I79_022295 (dynamin GTPase) in Cricetulus griseus

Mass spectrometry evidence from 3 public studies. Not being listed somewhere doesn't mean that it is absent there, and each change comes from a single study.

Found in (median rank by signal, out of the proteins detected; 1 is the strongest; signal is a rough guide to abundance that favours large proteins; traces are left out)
CHO-K1 cells  rank 1200 of 5000 (2 studies, 980 to 1300)
CHO-K1GS cells  rank 2500 of 4700 (1 study)

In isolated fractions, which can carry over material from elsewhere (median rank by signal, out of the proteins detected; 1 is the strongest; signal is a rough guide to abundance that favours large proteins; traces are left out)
CHO cells, subcellular fractions pooled  rank 1300 of 4600 (1 study)